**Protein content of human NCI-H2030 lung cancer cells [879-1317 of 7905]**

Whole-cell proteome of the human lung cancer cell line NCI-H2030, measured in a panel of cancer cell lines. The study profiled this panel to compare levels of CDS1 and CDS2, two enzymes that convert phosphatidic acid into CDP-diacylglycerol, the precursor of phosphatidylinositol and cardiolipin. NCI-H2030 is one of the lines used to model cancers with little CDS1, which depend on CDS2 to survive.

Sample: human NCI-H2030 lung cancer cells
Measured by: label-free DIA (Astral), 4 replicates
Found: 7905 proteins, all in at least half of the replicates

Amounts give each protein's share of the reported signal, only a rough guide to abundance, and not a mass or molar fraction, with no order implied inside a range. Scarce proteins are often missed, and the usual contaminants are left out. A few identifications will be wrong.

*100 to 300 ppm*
ABCF1 (ATP-binding cassette sub-family F member 1); ACACA (Acetyl-CoA carboxylase 1); ACADVL (Very long-chain specific acyl-CoA dehydrogenase, mitochondrial); ACOT2/ACOT1 (Acyl-coenzyme A thioesterase 2, mitochondrial); ACP1 (Low molecular weight phosphotyrosine protein phosphatase); ACSL3 (Fatty acid CoA ligase Acsl3); ACTR1A (Alpha-centractin); ADH5 (Alcohol dehydrogenase class-3); ADRM1 (Proteasomal ubiquitin receptor ADRM1); AIFM2 (Ferroptosis suppressor protein 1); AIMP1 (Aminoacyl tRNA synthase complex-interacting multifunctional protein 1); AK4 (Adenylate kinase 4, mitochondrial); ALDH4A1 (Delta-1-pyrroline-5-carboxylate dehydrogenase, mitochondrial); ALDH9A1 (4-trimethylaminobutyraldehyde dehydrogenase); ANKRD2 (Ankyrin repeat domain-containing protein 2); ANXA4 (Annexin A4); AP1S1 (AP-1 complex subunit sigma-1A); AP2A1 (AP-2 complex subunit alpha-1); AP2S1 (AP-2 complex subunit sigma).
AP3B1 (AP-3 complex subunit beta-1); APMAP (Adipocyte plasma membrane-associated protein); APOBEC3B/APOBEC3A (DNA dC->dU-editing enzyme APOBEC-3B); ARF6 (ADP-ribosylation factor 6); ARFGAP1 (ADP-ribosylation factor GTPase-activating protein 1); ARHGAP1 (Rho GTPase-activating protein 1); ARHGEF1 (Rho guanine nucleotide exchange factor 1); ARL3 (ADP-ribosylation factor-like protein 3); ARL6IP5 (PRA1 family protein 3); ARL8B/ARL8A (ADP-ribosylation factor-like protein 8B); ASNS (Asparagine synthetase [glutamine-hydrolyzing]); ASPH (Aspartyl/asparaginyl beta-hydroxylase); ATOX1 (Copper transport protein ATOX1); ATP2A2 (Sarcoplasmic/endoplasmic reticulum calcium ATPase 2); ATP5ME (ATP synthase F(0) complex subunit e, mitochondrial); ATP6V1A (V-type proton ATPase catalytic subunit A); ATXN10 (Ataxin-10); BAG6 (Large proline-rich protein BAG6); BAIAP2L1 (BAR/IMD domain-containing adapter protein 2-like 1).
BANF1 (Barrier-to-autointegration factor); BASP1 (Brain acid soluble protein 1); BCCIP (BRCA2 and CDKN1A-interacting protein); BCLAF1 (Bcl-2-associated transcription factor 1); BOP1 (Ribosome biogenesis protein BOP1); BPNT1 (3'(2'),5'-bisphosphate nucleotidase 1); BTF3L4 (Transcription factor BTF3 homolog 4); CABP7 (Calcium-binding protein 7); CAD (Multifunctional protein CAD); CALB2 (Calretinin); CALD1 (Caldesmon); CAND1 (Cullin-associated NEDD8-dissociated protein 1); CAPNS1 (Calpain small subunit 1); CAPZA2 (F-actin-capping protein subunit alpha-2); CAT (Catalase); CCAR2 (Cell cycle and apoptosis regulator protein 2); CCDC86 (Coiled-coil domain-containing protein 86); CD44 (CD44 antigen); CDV3 (Protein CDV3 homolog).
CFAP20 (Cilia- and flagella-associated protein 20); CFAP36 (Cilia- and flagella-associated protein 36); CHMP1A (Charged multivesicular body protein 1a); CHMP2A (Charged multivesicular body protein 2a); CHMP4B (Charged multivesicular body protein 4b); CHMP5 (Charged multivesicular body protein 5); CIAPIN1 (Anamorsin); CIRBP (Cold-inducible RNA-binding protein); CISD1 (CDGSH iron-sulfur domain-containing protein 1); CLIC4 (Chloride intracellular channel protein 4); CLTA (Clathrin light chain A); CLTB (Clathrin light chain B); CMAS (N-acylneuraminate cytidylyltransferase); CMPK1 (UMP-CMP kinase); CNN3 (Calponin-3); COG6 (Conserved oligomeric Golgi complex subunit 6); COPB1 (Coatomer subunit beta); COPG1 (Coatomer subunit gamma-1); COPS4 (COP9 signalosome complex subunit 4).
CORO1B (Coronin-1B); COX5A (Cytochrome c oxidase subunit 5A, mitochondrial); COX5B (Cytochrome c oxidase subunit 5B, mitochondrial); CPSF3 (Cleavage and polyadenylation specificity factor subunit 3); CPSF6 (Cleavage and polyadenylation specificity factor subunit 6); CPT1A (Carnitine O-palmitoyltransferase 1, liver isoform); CRYZ (Quinone oxidoreductase); CSDE1 (Cold shock domain-containing protein E1); CSNK2A2 (Casein kinase II subunit alpha'); CSTF1 (Cleavage stimulation factor subunit 1); CSTF2 (Cleavage stimulation factor subunit 2); CTBP2 (C-terminal-binding protein 2); CTNNA1 (Catenin alpha-1); CTPS1 (CTP synthase 1); CTSA (Lysosomal protective protein); CTSB (Cathepsin B); CUL1 (Cullin-1); CUL2 (Cullin-2); CYB5B (Cytochrome b5 type B).
CYB5R3 (NADH-cytochrome b5 reductase 3); CZIB (CXXC motif containing zinc binding protein); DAZAP1 (DAZ-associated protein 1); DCTN1 (Dynactin subunit 1); DCTN2 (Dynactin subunit 2); DCTPP1 (dCTP pyrophosphatase 1); DDAH2 (Putative hydrolase DDAH2); DDX19A/DDX19B (ATP-dependent RNA helicase DDX19A); DDX24 (ATP-dependent RNA helicase DDX24); DDX47 (Probable ATP-dependent RNA helicase DDX47); DDX6 (Probable ATP-dependent RNA helicase DDX6); DFFA (DNA fragmentation factor subunit alpha); DHRS4L1/DHRS4 (Putative dehydrogenase/reductase SDR family member 4-like 1); DHRS7 (Dehydrogenase/reductase SDR family member 7); DHX35 (Probable ATP-dependent RNA helicase DHX35); DIAPH1 (Protein diaphanous homolog 1); DKC1 (H/ACA ribonucleoprotein complex subunit DKC1); DNAJB1 (DnaJ homolog subfamily B member 1); DNAJC11 (DnaJ homolog subfamily C member 11).
DNAJC7 (DnaJ homolog subfamily C member 7); DNM2 (Dynamin-2); DNMT1 (DNA (cytosine-5)-methyltransferase 1); DNPEP (Aspartyl aminopeptidase); DPP9 (Dipeptidyl peptidase 9); DYNLRB2/DYNLRB1 (Dynein light chain roadblock-type 2); DYNLT1 (Dynein light chain Tctex-type 1); EBP (3-beta-hydroxysteroid-Delta(8),Delta(7)-isomerase); EIF1/EIF1B (Eukaryotic translation initiation factor 1); EIF1AX (Eukaryotic translation initiation factor 1A, X-chromosomal); EIF2A (Eukaryotic translation initiation factor 2A); EIF2AK2 (Interferon-induced, double-stranded RNA-activated protein kinase); EIF3A (Eukaryotic translation initiation factor 3 subunit A); EIF3K (Eukaryotic translation initiation factor 3 subunit K); EIF3M (Eukaryotic translation initiation factor 3 subunit M); EIF4E (Eukaryotic translation initiation factor 4E); EIF5B (Eukaryotic translation initiation factor 5B); ELOVL5 (Very long chain fatty acid elongase 5); EMD (Emerin).
EML4 (Echinoderm microtubule-associated protein-like 4); ERP29 (Endoplasmic reticulum resident protein 29); ETHE1 (Persulfide dioxygenase ETHE1, mitochondrial); FAF1 (FAS-associated factor 1); FAH (Fumarylacetoacetase); FAHD1 (Oxaloacetate tautomerase FAHD1, mitochondrial); FAM107B (Protein FAM107B); FAM162A (Protein FAM162A); FAM50A (Protein FAM50A); FANCI (Fanconi anemia group I protein); FBLL1 (RNA 2'-O-methyltransferase FBLL1); FECH (Ferrochelatase, mitochondrial); FERMT2 (Fermitin family homolog 2); FHL1 (Four and a half LIM domains protein 1); FHOD1 (FH1/FH2 domain-containing protein 1); FKBP8 (Peptidyl-prolyl cis-trans isomerase FKBP8); FTH1 (Ferritin heavy chain); FXR1 (RNA-binding protein FXR1); G3BP2 (Ras GTPase-activating protein-binding protein 2).
GABARAPL2 (Gamma-aminobutyric acid receptor-associated protein-like 2); GALE (UDP-glucose 4-epimerase); GBE1 (1,4-alpha-glucan-branching enzyme); GCN1 (Stalled ribosome sensor GCN1); GDI1 (Rab GDP dissociation inhibitor alpha); GEMIN5 (Gem-associated protein 5); GET3 (ATPase GET3); GFPT1 (Glutamine--fructose-6-phosphate aminotransferase [isomerizing] 1); GFUS (GDP-L-fucose synthase); GGCT (Gamma-glutamylcyclotransferase); GGH (Gamma-glutamyl hydrolase); GLA (Alpha-galactosidase A); GLS (Glutaminase kidney isoform, mitochondrial); GMPR2 (GMP reductase 2); GNAS (Guanine nucleotide-binding protein G(s) subunit alpha isoforms XLas); GNG12 (Guanine nucleotide-binding protein G(I)/G(S)/G(O) subunit gamma-12); GNPDA1 (Glucosamine-6-phosphate deaminase 1); GORASP2 (Golgi reassembly-stacking protein 2); GPD2 (Glycerol-3-phosphate dehydrogenase, mitochondrial).
GRHPR (Glyoxylate reductase/hydroxypyruvate reductase); GRPEL1 (GrpE protein homolog 1, mitochondrial); GTF2F2 (General transcription factor IIF subunit 2); HACD3 (Very-long-chain (3R)-3-hydroxyacyl-CoA dehydratase 3); HAT1 (Histone acetyltransferase type B catalytic subunit); HDAC2 (Histone deacetylase 2); HDGFL2 (Hepatoma-derived growth factor-related protein 2); HEATR1 (HEAT repeat-containing protein 1); HEXIM1 (Protein HEXIM1); HIBCH (3-hydroxyisobutyryl-CoA hydrolase, mitochondrial); HK1 (Hexokinase-1); HMGB3 (High mobility group protein B3); HMOX1 (Heme oxygenase 1); HNRNPUL1 (Heterogeneous nuclear ribonucleoprotein U-like protein 1); HNRNPUL2 (Heterogeneous nuclear ribonucleoprotein U-like protein 2); HPCAL1 (Hippocalcin-like protein 1); HSD17B11 (Estradiol 17-beta-dehydrogenase 11); HSPBP1 (Hsp70-binding protein 1); HYPK (Huntingtin-interacting protein K).
IDH3A (Isocitrate dehydrogenase [NAD] subunit alpha, mitochondrial); IPO7 (Importin-7); IRF2BPL (Probable E3 ubiquitin-protein ligase IRF2BPL); ISG15 (Ubiquitin-like protein ISG15); IST1 (IST1 homolog); KATNAL2 (Katanin p60 ATPase-containing subunit A-like 2); KLC1 (Kinesin light chain 1); KPNA3 (Importin subunit alpha-4); LAP3 (Cytosol aminopeptidase); LARS1 (Leucine--tRNA ligase, cytoplasmic); LETM1 (Mitochondrial proton/calcium exchanger protein); LIMA1 (LIM domain and actin-binding protein 1); LMAN2 (Vesicular integral-membrane protein VIP36); LONP1 (Lon protease homolog, mitochondrial); LRRC47 (Leucine-rich repeat-containing protein 47); LSM4 (U6 snRNA-associated Sm-like protein LSm4); LSM6 (U6 snRNA-associated Sm-like protein LSm6); LSM8 (U6 snRNA-associated Sm-like protein LSm8); LYAR (Cell growth-regulating nucleolar protein).
LYPLA1 (Acyl-protein thioesterase 1); LYPLA2 (Acyl-protein thioesterase 2); M6PR (Cation-dependent mannose-6-phosphate receptor); MAGED2 (Melanoma-associated antigen D2); MAP2K2 (Dual specificity mitogen-activated protein kinase kinase 2); MAPK1 (Mitogen-activated protein kinase 1); MATR3 (Matrin-3); MCTS1/MCTS2 (Malignant T-cell-amplified sequence 1); ME2 (NAD-dependent malic enzyme, mitochondrial); MESD (LRP chaperone MESD); METAP2 (Methionine aminopeptidase 2); METTL1 (tRNA (guanine-N(7)-)-methyltransferase); MFF (Mitochondrial fission factor); MGST1 (Microsomal glutathione S-transferase 1); MKI67 (Proliferation marker protein Ki-67); MOB1A/MOB1B (MOB kinase activator 1A); MOGS (Mannosyl-oligosaccharide glucosidase); MON2 (Protein MON2 homolog); MPST (3-mercaptopyruvate sulfurtransferase).
MRPL1 (Large ribosomal subunit protein uL1m); MRPL11 (Large ribosomal subunit protein uL11m); MRPS33 (Small ribosomal subunit protein mS33); MRTO4 (mRNA turnover protein 4 homolog); MTCH1 (Mitochondrial carrier homolog 1); MTCH2 (Mitochondrial carrier homolog 2); MTHFD2 (Bifunctional methylenetetrahydrofolate dehydrogenase/cyclohydrolase, mitochondrial); MTREX (Exosome RNA helicase MTR4); MYG1 (MYG1 exonuclease); MYH10 (Myosin-10); NAXE (NAD(P)H-hydrate epimerase); NCALD/HPCAL1/HPCA (Neurocalcin-delta); NCAPH (Condensin complex subunit 2); NDRG3 (Protein NDRG3); NDUFA12 (NADH dehydrogenase [ubiquinone] 1 alpha subcomplex subunit 12); NDUFS2 (NADH dehydrogenase [ubiquinone] iron-sulfur protein 2, mitochondrial); NDUFS6 (NADH dehydrogenase [ubiquinone] iron-sulfur protein 6, mitochondrial); NDUFS7 (NADH dehydrogenase [ubiquinone] iron-sulfur protein 7, mitochondrial); NFS1 (Cysteine desulfurase).
NGDN (Neuroguidin); NMT1 (Glycylpeptide N-tetradecanoyltransferase 1); NNMT (Nicotinamide N-methyltransferase); NOC2L (Nucleolar complex protein 2 homolog); NOP16 (Nucleolar protein 16); NOP2 (28S rRNA (cytosine(4447)-C(5))-methyltransferase); NOP58 (Nucleolar protein 58); NPC2 (NPC intracellular cholesterol transporter 2); NPLOC4 (Nuclear protein localization protein 4 homolog); NRAS/KRAS/HRAS (GTPase NRas); NRDC (Nardilysin); NSFL1C (NSFL1 cofactor p47); NSUN5 (28S rRNA (cytosine-C(5))-methyltransferase); NUCKS1 (Nuclear ubiquitous casein and cyclin-dependent kinase substrate 1); NUDCD2 (NudC domain-containing protein 2); NUP107 (Nuclear pore complex protein Nup107); NUP155 (Nuclear pore complex protein Nup155); OXA1L (Mitochondrial inner membrane protein OXA1L); P3H1 (Prolyl 3-hydroxylase 1).
P4HA1 (Prolyl 4-hydroxylase subunit alpha-1); PABPC4 (Polyadenylate-binding protein 4); PAIP1 (Polyadenylate-binding protein-interacting protein 1); PARD3 (Partitioning defective 3 homolog); PBDC1 (Protein PBDC1); PBK (Lymphokine-activated killer T-cell-originated protein kinase); PCK2 (Phosphoenolpyruvate carboxykinase [GTP], mitochondrial); PCNP (PEST proteolytic signal-containing nuclear protein); PCYOX1 (Prenylcysteine oxidase 1); PDCD10 (Programmed cell death protein 10); PDCD11 (Protein RRP5 homolog); PDCL3 (Phosducin-like protein 3); PDHA1 (Pyruvate dehydrogenase E1 component subunit alpha, somatic form, mitochondrial); PDHB (Pyruvate dehydrogenase E1 component subunit beta, mitochondrial); PEPD (Xaa-Pro dipeptidase); PFKM (ATP-dependent 6-phosphofructokinase, muscle type); PFN3 (Profilin-3); PGAM5 (Serine/threonine-protein phosphatase PGAM5, mitochondrial); PGLS (6-phosphogluconolactonase).
PGM3 (Phosphoacetylglucosamine mutase); PIN1 (Peptidyl-prolyl cis-trans isomerase NIMA-interacting 1); PIN4 (Peptidyl-prolyl cis-trans isomerase NIMA-interacting 4); PLD1 (Phospholipase D1); PLD3 (5'-3' exonuclease PLD3); PMPCB (Mitochondrial-processing peptidase subunit beta); PNN (Pinin); PNO1 (RNA-binding protein PNO1); PPAN (Suppressor of SWI4 1 homolog); PPIF (Peptidyl-prolyl cis-trans isomerase F, mitochondrial); PPM1F (Protein phosphatase 1F); PPP1CA (Serine/threonine-protein phosphatase PP1-alpha catalytic subunit); PREP (Prolyl endopeptidase); PRMT3 (Protein arginine N-methyltransferase 3); PRMT5 (Protein arginine N-methyltransferase 5); PRPF3 (U4/U6 small nuclear ribonucleoprotein Prp3); PRPF40A (Pre-mRNA-processing factor 40 homolog A); PRPF6 (Pre-mRNA-processing factor 6); PSAP (Prosaposin).
PSMD10 (26S proteasome non-ATPase regulatory subunit 10); PSMD12 (26S proteasome non-ATPase regulatory subunit 12); PTPA (Serine/threonine-protein phosphatase 2A activator); PTPN1 (Tyrosine-protein phosphatase non-receptor type 1); PYCR1 (Pyrroline-5-carboxylate reductase 1, mitochondrial); PYCR2 (Pyrroline-5-carboxylate reductase 2); RAB14 (Ras-related protein Rab-14); RAB18 (Ras-related protein Rab-18); RAB3D (Ras-related protein Rab-3D); RAB8A (Ras-related protein Rab-8A); RAD23A (UV excision repair protein RAD23 homolog A); RALA (Ras-related protein Ral-A); RBM39 (RNA-binding protein 39); RBM4B/RBM4 (RNA-binding protein 4B); RDH14 (Retinol dehydrogenase 14); RDX (Radixin); RECQL (ATP-dependent DNA helicase Q1); REXO2 (Oligoribonuclease, mitochondrial); RFC3 (Replication factor C subunit 3).
RHEB (GTP-binding protein Rheb); RHOC (Rho-related GTP-binding protein RhoC); RHOG (Rho-related GTP-binding protein RhoG); RIDA (2-iminobutanoate/2-iminopropanoate deaminase); RIPK1 (Receptor-interacting serine/threonine-protein kinase 1); RNPEP (Aminopeptidase B); ROCK2 (Rho-associated protein kinase 2); RPA3 (Replication protein A 14 kDa subunit); RPE/RPEL1 (Ribulose-phosphate 3-epimerase); RPL22L1 (Ribosomal protein eL22-like); RPL36A (Large ribosomal subunit protein eL42); RPL7L1 (Ribosomal protein uL30-like); RPS26 (Small ribosomal subunit protein eS26); RPS27L (Ribosomal protein eS27-like); RRAS (Ras-related protein R-Ras); RRS1 (Ribosome biogenesis regulatory protein homolog); RTRAF (RNA transcription, translation and transport factor protein); SAFB (Scaffold attachment factor B1); SARS1 (Serine--tRNA ligase, cytoplasmic).
SCAMP2 (Secretory carrier-associated membrane protein 2); SCAMP3 (Secretory carrier-associated membrane protein 3); SDF2L1 (Stromal cell-derived factor 2-like protein 1); SEC22B (Vesicle-trafficking protein SEC22b); SEC23A (Protein transport protein Sec23A); SEC24C (Protein transport protein Sec24C); SERF2 (Small EDRK-rich factor 2); SERPINB6 (Serpin B6); SF3A1 (Splicing factor 3A subunit 1); SF3A2 (Splicing factor 3A subunit 2); SF3B4 (Splicing factor 3B subunit 4); SFSWAP (Splicing factor, suppressor of white-apricot homolog); SGPL1 (Sphingosine-1-phosphate lyase 1); SH3GL1 (Endophilin-A2); SLC1A5 (Neutral amino acid transporter B(0)); SLC25A13 (Electrogenic aspartate/glutamate antiporter SLC25A13, mitochondrial); SLC25A24 (Mitochondrial adenyl nucleotide antiporter SLC25A24); SLC2A14/SLC2A3 (Solute carrier family 2, facilitated glucose transporter member 14); SMARCC1 (SWI/SNF complex subunit SMARCC1).
SMC2 (Structural maintenance of chromosomes protein 2); SMC3 (Structural maintenance of chromosomes protein 3); SNRPC (U1 small nuclear ribonucleoprotein C); SNX6 (Sorting nexin-6); SOD2 (Superoxide dismutase [Mn], mitochondrial); SPCS3 (Signal peptidase complex subunit 3); SQOR (Sulfide:quinone oxidoreductase, mitochondrial); SRM (Spermidine synthase); SRP54 (Signal recognition particle subunit SRP54); SRP72 (Signal recognition particle subunit SRP72); SRPRA (Signal recognition particle receptor subunit alpha); SRPRB (Signal recognition particle receptor subunit beta); SRRM1 (Serine/arginine repetitive matrix protein 1); SRRT (Serrate RNA effector molecule homolog); SRSF2 (Serine/arginine-rich splicing factor 2); SRSF4 (Serine/arginine-rich splicing factor 4); SRSF9 (Serine/arginine-rich splicing factor 9); SSR1 (Translocon-associated protein subunit alpha); STAU1 (Double-stranded RNA-binding protein Staufen homolog 1).
STOML2 (Stomatin-like protein 2, mitochondrial); STRN3 (Striatin-3); STT3A (Dolichyl-diphosphooligosaccharide--protein glycosyltransferase subunit STT3A); SUGT1 (Protein SGT1 homolog); SURF4 (Surfeit locus protein 4); SYNJ2BP (Synaptojanin-2-binding protein); TCEAL3 (Transcription elongation factor A protein-like 3); TCOF1 (Treacle protein); TES (Testin); TFAM (Transcription factor A, mitochondrial); THRAP3 (Thyroid hormone receptor-associated protein 3); TICAM2/TMED7 (TIR domain-containing adapter molecule 2); TIMM44 (Mitochondrial import inner membrane translocase subunit TIM44); TIPRL (TIP41-like protein); TMCO1 (Calcium load-activated calcium channel); TMED4 (Transmembrane emp24 domain-containing protein 4); TOMM70 (Mitochondrial import receptor subunit TOM70); TPD52 (Tumor protein D52); TPPP (Tubulin polymerization-promoting protein).
TPR (Nucleoprotein TPR); TRIP10 (Cdc42-interacting protein 4); TRIR (Telomerase RNA component interacting RNase); TTC1 (Tetratricopeptide repeat protein 1); TUBB3 (Tubulin beta-3 chain); TUBB4A/TUBB/TUBB4B/… (Tubulin beta-4A chain); TWF2 (Twinfilin-2); TXNDC12 (Thioredoxin domain-containing protein 12); TXNL1 (Thioredoxin-like protein 1); TYMS (Thymidylate synthase); UAP1 (UDP-N-acetylhexosamine pyrophosphorylase); UBA2 (SUMO-activating enzyme subunit 2); UBE2K (Ubiquitin-conjugating enzyme E2 K); UBE2S (Ubiquitin-conjugating enzyme E2 S); UBE2V2 (Ubiquitin-conjugating enzyme E2 variant 2); UBR4 (E3 ubiquitin-protein ligase UBR4); UBTF (Nucleolar transcription factor 1); UFD1 (Ubiquitin recognition factor in ER-associated degradation protein 1); UFM1 (Ubiquitin-fold modifier 1).
UNC45A (Protein unc-45 homolog A); UPP1 (Uridine phosphorylase 1); UQCR10 (Cytochrome b-c1 complex subunit 9); UQCRB (Cytochrome b-c1 complex subunit 7); UQCRH (Cytochrome b-c1 complex subunit 6, mitochondrial); UQCRQ (Cytochrome b-c1 complex subunit 8); USF3 (Basic helix-loop-helix domain-containing protein USF3); USP7 (Ubiquitin carboxyl-terminal hydrolase 7); VAMP3/VAMP2 (Vesicle-associated membrane protein 3); VAT1 (Synaptic vesicle membrane protein VAT-1 homolog); VKORC1 (Vitamin K epoxide reductase complex subunit 1); VPS25 (Vacuolar protein-sorting-associated protein 25); VPS26A (Vacuolar protein sorting-associated protein 26A); VRK1 (Serine/threonine-protein kinase VRK1); WBP11 (WW domain-binding protein 11); WDR12 (Ribosome biogenesis protein WDR12); WDR43 (WD repeat-containing protein 43); XPO5 (Exportin-5); ZC3HAV1L (Zinc finger CCCH-type antiviral protein 1-like).
ZNF207 (BUB3-interacting and GLEBS motif-containing protein ZNF207); ZYX (Zyxin).